Glucose-1-phosphate adenylyltransferase large subunit 3, chloroplastic/amyloplastic (AGPL3) in Oryza sativa [Q688T8]

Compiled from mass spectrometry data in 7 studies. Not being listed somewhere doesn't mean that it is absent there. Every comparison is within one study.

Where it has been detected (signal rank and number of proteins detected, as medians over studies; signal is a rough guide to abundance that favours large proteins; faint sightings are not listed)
  leaf (Oryza sativa with Magnaporthe oryzae); #260 of 2300 (1 study)
  shoot; #750 of 4300 (1 study)
  seed; #1100 of 6000 (1 study)
  shoot (Oryza sativa with Rhizoctonia solani); #950 of 4300 (1 study)
  anther; #650 of 1700 (1 study)
  leaf; #1900 of 7500 (5 studies, 1200 to 3700)

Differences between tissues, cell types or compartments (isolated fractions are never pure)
  Oryza sativa | seed vs leaf | 4.7× higher (n=3)